## Aggregatibacter aphrophilus fabI Enoyl-[acyl-carrier-protein] reductase

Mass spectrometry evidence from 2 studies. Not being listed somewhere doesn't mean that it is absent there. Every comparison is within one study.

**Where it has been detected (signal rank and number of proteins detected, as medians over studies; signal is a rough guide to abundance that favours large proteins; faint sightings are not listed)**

cultured cells: #200 of 1600 (1 study)

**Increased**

HK83 Δhcp vs wild-type HK83, both with A. actinomycetemcomitans JP2, in immortalized human gingival keratinocyte HGEK-16 cells: 2.7x (n=6)
HK83 Δtle5 Δglh vs wild-type HK83, both with A. actinomycetemcomitans JP2, in immortalized human gingival keratinocyte HGEK-16 cells: 3.7x (n=6)